== RECQL RecQ like helicase in Chlorocebus sabaeus ==

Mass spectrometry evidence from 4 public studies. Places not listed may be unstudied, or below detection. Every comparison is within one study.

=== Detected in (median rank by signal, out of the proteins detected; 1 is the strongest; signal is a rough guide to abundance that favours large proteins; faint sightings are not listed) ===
• COS-7 cells | rank 1600 of 7900 (1 study)
• Vero E6 cells | rank 3000 of 5100 (2 studies, 2600 to 3400)
• Vero E6 cells (Chlorocebus sabaeus with Severe acute respiratory syndrome coronavirus 2) | rank 2800 of 4400 (3 studies, 2100 to 3200)